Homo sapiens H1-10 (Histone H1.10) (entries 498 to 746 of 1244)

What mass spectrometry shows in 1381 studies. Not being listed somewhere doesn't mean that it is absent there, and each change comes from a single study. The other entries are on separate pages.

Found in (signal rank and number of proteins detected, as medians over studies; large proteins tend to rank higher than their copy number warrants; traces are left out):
* HCC1937 cells | no. 1300 of 4100 (1 study)
* coronary artery endothelial cells | no. 1400 of 4700 (3 studies, 1300 to 2000)
* iPSC-derived neural stem cells (Homo sapiens with Zika virus) | no. 780 of 1500 (1 study)
* SD-1 cells | no. 1500 of 5700 (1 study)
* skin fibroblasts | no. 1300 of 4300 (8 studies, middle half 1200 to 1600)
* hippocampal graft (Homo sapiens with Mus musculus) | no. 1800 of 7600 (1 study)
* colorectal cancer organoids | no. 1600 of 6300 (2 studies, 1100 to 2100)
* HPAF-II cells | no. 1200 of 3400 (2 studies, 1100 to 1300)
* MDA-MB-231 cells | no. 1400 of 4700 (33 studies, middle half 1200 to 2000)
* heart | no. 1200 of 3500 (4 studies, 500 to 1200)
* intervertebral disc | no. 760 of 1400 (1 study)
* MRC-5 cells | no. 1200 of 3500 (1 study)
* keratinocytes | no. 1300 of 4200 (3 studies, 1200 to 2100)
* CaOV3 cells | no. 1500 of 5000 (1 study)
* SNU-387 cells | no. 1600 of 6300 (2 studies, 1400 to 1900)
* middle temporal gyrus | no. 1200 of 3200 (1 study)
* dermal interstitial fluid | no. 740 of 1300 (1 study)
* astrocytes | no. 1600 of 5600 (1 study)
* NCI-H23 cells | no. 1500 of 5400 (2 studies, 1400 to 1700)
* BT-20 cells | no. 1600 of 6000 (2 studies, 1400 to 1800)
* foreskin fibroblasts | no. 1500 of 5100 (2 studies, 1200 to 1800)
* iPSC-derived macrophages | no. 1400 of 4500 (4 studies, 910 to 2500)
* fibroblasts | no. 1600 of 5700 (6 studies, 540 to 2900)
* HFF-1 cells | no. 1500 of 5400 (3 studies, 1200 to 1900)
* SW1463 cells | no. 1900 of 8600 (1 study)
* meninges | no. 1100 of 2800 (2 studies, 930 to 1300)
* skin | no. 1100 of 2900 (10 studies, middle half 700 to 1600)
* KG-1 cells | no. 1600 of 6000 (1 study)
* proximal tubular epithelial cells | no. 1700 of 6400 (1 study)
* HUVEC | no. 1700 of 6300 (6 studies, 840 to 4200)
* JeKo-1 cells | no. 1600 of 5500 (1 study)
* prefrontal cortex | no. 2000 of 8500 (1 study)
* TEX cells | no. 1700 of 6800 (1 study)
* interventricular septum | no. 1600 of 5400 (1 study)
* MEL202 R625G-DEG cells | no. 1900 of 7900 (1 study)
* SK-MEL-2 cells | no. 1700 of 6600 (1 study)
* BPH1 cells | no. 850 of 1600 (1 study)
* SaOS-2 cells | no. 1600 of 5400 (2 studies, 1000 to 2100)
* HL-60 cells | no. 1600 of 5500 (4 studies, 780 to 3200)
* skin organoid epidermis | no. 1800 of 7100 (1 study)
* NP/inner annulus fibrosus | no. 680 of 990 (1 study)
* cancer cell lines | no. 1800 of 6900 (2 studies, 1300 to 2300)
* esophageal epithelium | no. 1100 of 2500 (1 study)
* C3A cells | no. 1300 of 3400 (1 study)
* monocyte-derived mature dendritic cells (Homo sapiens with Human alphaherpesvirus 2) | no. 1400 of 3900 (1 study)
* limbal epithelial stem cells | no. 1400 of 4100 (1 study)
* bone marrow mesenchymal stem cells | no. 1400 of 4000 (3 studies, 800 to 2000)
* valve interstitial cells | no. 1900 of 7600 (1 study)
* left atrium | no. 1600 of 5300 (1 study)
* synovial fibroblasts | no. 1400 of 4100 (2 studies, 810 to 2000)
* HFFF-TERT fibroblasts | no. 1800 of 6900 (2 studies, 1300 to 2400)
* placenta | no. 1100 of 2500 (1 study)
* A549 cells (Homo sapiens with Severe acute respiratory syndrome coronavirus 2) | no. 1400 of 4100 (4 studies, 750 to 2200)
* H1944 cells | no. 1200 of 2700 (1 study)
* lung alveoli | no. 920 of 1700 (1 study)
* THP-1 cells (Homo sapiens with Mycobacterium marinum) | no. 1200 of 3100 (1 study)
* NUGC cells | no. 1100 of 2200 (1 study)
* Huh7 cells (Homo sapiens with SARS coronavirus) | no. 1800 of 6500 (1 study)
* honeycomb cyst airway | no. 1300 of 3500 (1 study)
* ileum | no. 1300 of 3500 (1 study)
* hTERT RPE-1 cells | no. 1900 of 7100 (3 studies, 1300 to 2000)
* induced hepatocytes | no. 1700 of 5900 (1 study)
* SK-N-SH cells (Homo sapiens with Severe acute respiratory syndrome coronavirus 2) | no. 1500 of 4600 (1 study)
* SK-BR-3 cells | no. 1700 of 5700 (2 studies, 1100 to 2300)
* DU145 cells | no. 1800 of 6200 (2 studies, 1000 to 2500)
* HBEC3-KT cells | no. 1500 of 4600 (1 study)
* SQ20B cells | no. 1300 of 3200 (1 study)
* MDA-MB-468 cells | no. 1700 of 5600 (5 studies, 1000 to 2800)
* sensorimotor cortex | no. 1300 of 3200 (1 study)
* mature monocyte-derived dendritic cells (Homo sapiens with human herpesvirus 2) | no. 1400 of 3800 (1 study)
* ES-2 cells | no. 1600 of 4800 (1 study)
* DKFZ-BT66 cells | no. 1700 of 5700 (1 study)
* 451Lu cells | no. 1500 of 4000 (1 study)
* A549 cells (Homo sapiens with Human adenovirus C serotype 5) | no. 1700 of 5600 (1 study)
* HFF-1 cells (Homo sapiens with Human betaherpesvirus 5) | no. 1700 of 5100 (1 study)
* myoblasts | no. 1000 of 2000 (1 study)
* MCF10A cells | no. 1400 of 3400 (11 studies, middle half 980 to 1600)
* Ewing sarcoma cells | no. 2000 of 7300 (1 study)
* pluripotent stem cells | no. 1800 of 5600 (1 study)
* U-87 MG cells | no. 1700 of 5200 (4 studies, 610 to 2200)
* Burkitt lymphoma tumor | no. 1600 of 4900 (1 study)
* olfactory neuroepithelial cells | no. 1300 of 2900 (1 study)
* Hs 578T cells | no. 1800 of 5600 (2 studies, 1200 to 2400)
* skeletal muscle | no. 1300 of 3100 (8 studies, middle half 1300 to 1500)
* AC16 cells (Homo sapiens with Severe acute respiratory syndrome coronavirus 2) | no. 1600 of 4400 (1 study)
* DLD-1 cells | no. 1600 of 4200 (8 studies, middle half 1500 to 2000)
* OCI-Ly1 cells | no. 2100 of 7900 (1 study)
* Mono-Mac-6 cells | no. 1900 of 6000 (1 study)
* LS174T cells | no. 1600 of 4700 (2 studies, 1000 to 2300)
* DKFZ-BT40 cells | no. 1800 of 5600 (1 study)
* pancreas | no. 1200 of 2600 (5 studies, 300 to 2100)
* left ventricle | no. 1700 of 5000 (5 studies, 600 to 2100)
* ECRF24 cells | no. 1400 of 3300 (1 study)
* A1847 cells | no. 1600 of 4400 (1 study)
* colon organoids | no. 1800 of 5400 (2 studies, 1700 to 1800)
* 2-cell embryo | no. 1900 of 6100 (1 study)
* BeWo b30 cells | no. 1500 of 4000 (1 study)
* HFFF-TERT fibroblasts (Homo sapiens with Vaccinia virus) | no. 2000 of 6900 (2 studies, 1400 to 2700)
* SU.86.86 cells | no. 2200 of 7900 (1 study)
* visceral adipose tissue | no. 1200 of 2400 (2 studies, 820 to 1600)
* ABC-1 cells | no. 1400 of 3300 (1 study)
* OCI-AML3 cells | no. 1600 of 4300 (3 studies, 510 to 1700)
* aortic valve | no. 1500 of 3800 (1 study)
* colorectal tumor | no. 1800 of 5100 (4 studies, 790 to 2300)
* tumor-associated macrophages | no. 1700 of 4700 (2 studies, 1600 to 1800)
* heart left ventricle | no. 2000 of 6800 (2 studies, 1800 to 2300)
* HMEC-1 cells | no. 1400 of 3300 (1 study)
* liver | no. 1700 of 4800 (16 studies, middle half 1400 to 2000)
* white matter | no. 1500 of 3600 (3 studies, 1400 to 3400)
* KBM-7 cells | no. 2200 of 7500 (1 study)
* aortic smooth muscle cells | no. 1800 of 5300 (1 study)
* JSQ-3 cells | no. 1400 of 3300 (1 study)
* 143B cells | no. 1700 of 4500 (1 study)
* HGEK-16 gingival keratinocytes (Homo sapiens with Aggregatibacter aphrophilus with Aggregatibacter actinomycetemcomitans) | no. 1400 of 3300 (1 study)
* HFE cells | no. 1000 of 1700 (1 study)
* OE19 cells | no. 1400 of 3200 (1 study)
* BT40 cells | no. 1700 of 4600 (1 study)
* granulosa cells | no. 1500 of 3400 (3 studies, 890 to 1600)
* OV231 cells | no. 2200 of 7200 (1 study)
* RCC4 cells | no. 2000 of 6300 (1 study)
* monocyte-derived dendritic cells | no. 1200 of 2100 (1 study)
* LOUCY cells | no. 1600 of 3600 (1 study)
* A673 cells | no. 2000 of 5900 (2 studies, 1200 to 2800)
* A431/CCKBR cells | no. 1500 of 3500 (1 study)
* urothelial tumoroids | no. 1600 of 3800 (1 study)
* dermal fibroblasts | no. 2000 of 5700 (9 studies, middle half 1500 to 2500)
* pancreatic cancer cell lines | no. 1500 of 3500 (1 study)
* dermal microvascular endothelial cells | no. 2100 of 6700 (2 studies, 1400 to 2900)
* PEO1 cells | no. 2100 of 6300 (1 study)
* cardiac microtissue | no. 1500 of 3300 (1 study)
* PC-3 cells | no. 2200 of 6900 (7 studies, 1300 to 4000)
* infrarenal aorta | no. 1300 of 2300 (1 study)
* tear fluid | no. 1500 of 3200 (2 studies, 1500 to 1600)
* iPS cells | no. 1700 of 3800 (4 studies, 1600 to 1700)
* MM6 cells | no. 2100 of 5900 (1 study)
* patient-derived tumoroids | no. 2200 of 6600 (1 study)
* coronary artery smooth muscle cells | no. 1700 of 3800 (1 study)
* hepatocytes | no. 1700 of 3800 (6 studies, 1400 to 2400)
* iris | no. 1400 of 2800 (1 study)
* cerebral cortex | no. 2000 of 5500 (5 studies, 110 to 2200)
* urine | no. 1300 of 2300 (1 study)
* SiHa cells (Homo sapiens with Human papillomavirus type 16) | no. 1700 of 3900 (1 study)
* amnion | no. 1300 of 2100 (1 study)
* bone marrow mesenchymal stromal cells | no. 1900 of 4800 (2 studies, 1700 to 2100)
* HaCaT cells (Homo sapiens with Human alphaherpesvirus 1) | no. 2100 of 5800 (1 study)
* trophectoderm stem cells | no. 1500 of 3000 (1 study)
* A549 cells (Homo sapiens with Simian adenovirus Y25 with Severe acute respiratory syndrome coronavirus 2) | no. 2300 of 6400 (1 study)
* stratum corneum | no. 1700 of 3500 (1 study)
* ME-1 cells | no. 2200 of 5800 (1 study)
* perirhinal cortex | no. 2000 of 4900 (1 study)
* circulating osteoprogenitor cells | no. 1500 of 2900 (1 study)
* intestinal organoid monolayers (Homo sapiens with microbial community) | no. 2300 of 6300 (1 study)
* urothelial tumor cells | no. 1700 of 3700 (1 study)
* dental plaque (microbial community with Homo sapiens) | no. 1400 of 2500 (1 study)
* OE33 cells | no. 1900 of 4600 (2 studies, 1600 to 2200)
* MO3.13 cells | no. 1200 of 1700 (3 studies, 550 to 1300)
* hepatic stellate cells | no. 2300 of 6400 (1 study)
* adipose-derived stem cells | no. 1600 of 3100 (1 study)
* soleus muscle | no. 2000 of 4700 (2 studies, 1500 to 2500)
* Panc-1 cells | no. 2400 of 7200 (4 studies, 1600 to 3600)
* MKN cells | no. 1400 of 2200 (1 study)
* sputum | no. 1300 of 2000 (1 study)
* cytotrophoblast progenitor cells | no. 1600 of 2900 (1 study)
* RPE1 cells | no. 1800 of 3800 (4 studies, 1600 to 3600)
* gingival fibroblasts (Homo sapiens with Human alphaherpesvirus 1) | no. 2100 of 5200 (1 study)
* pancreatic duct-like organoids | no. 1900 of 4200 (1 study)
* Panc 10.05 cells | no. 2200 of 5500 (1 study)
* bronchial epithelial cells | no. 1800 of 3700 (3 studies, 1100 to 2800)
* K029A cells | no. 2400 of 6600 (1 study)
* KURAMOCHI cells | no. 2100 of 5100 (1 study)
* brown adipocytes | no. 1600 of 3100 (1 study)
* HUVEC-CS cells | no. 2300 of 5900 (1 study)
* HPAC cells | no. 2300 of 6100 (1 study)
* acute myeloid leukemia cells | no. 1900 of 4300 (1 study)
* myocardium | no. 1600 of 2800 (1 study)
* epithelium overlying fibroblastic foci | no. 1500 of 2500 (1 study)
* glioblastoma cells | no. 1700 of 3400 (6 studies, 700 to 2600)
* AGS cells | no. 2200 of 5300 (3 studies, 2100 to 3600)
* WPMY-1 cells | no. 1700 of 3100 (1 study)
* brainstem | no. 1900 of 4000 (1 study)
* hTERT-BJ-5ta fibroblasts | no. 1500 of 2300 (1 study)
* bronchoalveolar lavage fluid | no. 1700 of 3300 (2 studies, 930 to 2500)
* fibroblastic foci | no. 1600 of 2700 (1 study)
* CA1 region of hippocampus | no. 2200 of 5300 (1 study)
* brain microvascular endothelial cells | no. 2500 of 6500 (2 studies, 1800 to 3100)
* colon goblet cells | no. 2500 of 6800 (1 study)
* HPNE cells | no. 2100 of 4900 (1 study)
* dental pulp stem cells | no. 2000 of 4400 (1 study)
* dorsolateral prefrontal cortex | no. 1600 of 2800 (1 study)
* meningioma | no. 1400 of 2100 (1 study)
* SET-2 cells | no. 2400 of 5900 (1 study)
* kidney tubulointerstitium | no. 2600 of 6800 (1 study)
* MDA-MB-435 cells | no. 1400 of 2000 (1 study)
* U251 cells | no. 2300 of 5400 (3 studies, 2100 to 2300)
* appendix | no. 1400 of 2000 (1 study)
* HPDE cells | no. 1600 of 2500 (1 study)
* JJN-3 cells | no. 2900 of 8400 (1 study)
* NCI-H1650 cells | no. 1800 of 3300 (1 study)
* PL45 cells | no. 1600 of 2500 (1 study)
* parietal cortex | no. 1900 of 3700 (1 study)
* LN-229 cells | no. 1700 of 2900 (1 study)
* H1688 cells | no. 1500 of 2200 (1 study)
* kidney tubular epithelial cells | no. 3100 of 9200 (1 study)
* Ramos cells | no. 2400 of 5500 (4 studies, 1100 to 3300)
* triple-negative breast cancer cells | no. 1500 of 2300 (1 study)
* MEG-01 cells | no. 2700 of 7300 (2 studies, 950 to 4500)
* bone marrow mesenchymal progenitor cells | no. 1900 of 3500 (1 study)
* EBC-1 cells | no. 2700 of 7100 (1 study)
* breast cell lines | no. 1600 of 2300 (1 study)
* Hs 766T cells | no. 1700 of 2700 (1 study)
* ACHN cells | no. 1900 of 3400 (1 study)
* intestinal epithelial cell monolayers | no. 2400 of 5500 (1 study)
* fibroblasts (Homo sapiens with human cytomegalovirus) | no. 2600 of 6600 (1 study)
* germinal vesicle oocytes | no. 2500 of 6000 (1 study)
* QH cells | no. 2000 of 3500 (1 study)
* BxPC-3 cells | no. 1900 of 3400 (2 studies, 1800 to 2000)
* skeletal muscle myotubes | no. 1900 of 3400 (2 studies, 1700 to 2200)
* epithelial cells | no. 1800 of 2900 (1 study)
* HCCLM3 cells | no. 2500 of 5800 (1 study)
* KGN cells | no. 2100 of 4100 (3 studies, 1500 to 2500)
* mesangial cells | no. 2800 of 6800 (1 study)
* organotypic epidermis | no. 2700 of 6700 (1 study)
* WM239A cells | no. 2800 of 7200 (1 study)
* SW1990 cells | no. 2800 of 7000 (1 study)
* myospheres | no. 1700 of 2500 (1 study)
* alveolar type 2 epithelial cells | no. 1700 of 2600 (1 study)
* RC-K8 cells | no. 3000 of 7800 (1 study)
* blastocyst | no. 2600 of 5800 (1 study)
* NCI-H292 cells | no. 2600 of 6000 (1 study)
* SGBS preadipocytes | no. 1800 of 2600 (1 study)
* fibroblasts (Homo sapiens with Murine respirovirus) | no. 2900 of 7300 (1 study)
* cervical squamous cell carcinoma cells | no. 2700 of 6300 (1 study)
* endometrium | no. 2200 of 4000 (1 study)
* iPSC-derived endothelial cells | no. 2900 of 6700 (1 study)
* retinal pigment epithelium | no. 3000 of 7100 (1 study)
* UM-UC-3 cells | no. 2300 of 4100 (2 studies, 1900 to 2600)
* NCI-H1568 cells | no. 3000 of 7200 (1 study)
* cardiac fibroblasts | no. 2200 of 3900 (1 study)
* HEL cells | no. 2600 of 5500 (1 study)
* amniotic fluid cells | no. 1900 of 2700 (1 study)
* Caki-1 cells | no. 2100 of 3400 (1 study)
* OECM-1 cells | no. 2900 of 6700 (1 study)
* bone marrow stromal stem cells | no. 2200 of 3700 (1 study)
* A-498 cells | no. 3100 of 7400 (1 study)
* liver spheroids | no. 2800 of 5900 (1 study)
* LM2 cells | no. 3100 of 7400 (1 study)
* colon mucosa | no. 2400 of 4200 (1 study)
* hippocampus | no. 2500 of 4700 (2 studies, 2400 to 2700)
* GAMG cells | no. 3100 of 7000 (2 studies, 2600 to 3600)